Uncharacterized protein (GLYMA_16G008900), Glycine max

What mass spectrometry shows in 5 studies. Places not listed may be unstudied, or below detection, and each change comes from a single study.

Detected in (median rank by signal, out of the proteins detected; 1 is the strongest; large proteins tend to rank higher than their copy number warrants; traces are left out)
root — no. 420 of 5500 (1 study)
leaf — no. 570 of 1900 (3 studies, 230 to 1000)
radicle — no. 2000 of 3100 (1 study)